## Os01g0217800 (Os01g0217800 protein), Oryza sativa [Q0JPK7]

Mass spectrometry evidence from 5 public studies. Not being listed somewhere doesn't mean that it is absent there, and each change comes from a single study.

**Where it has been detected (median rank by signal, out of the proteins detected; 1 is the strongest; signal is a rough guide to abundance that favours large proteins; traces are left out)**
- seed; #1000 of 6000 (1 study)
- leaf; #2000 of 7500 (3 studies, 1300 to 3700)
- seedling; #1900 of 4200 (1 study)
- shoot (Oryza sativa with Rhizoctonia solani); #2100 of 4300 (1 study)
- shoot; #2200 of 4300 (1 study)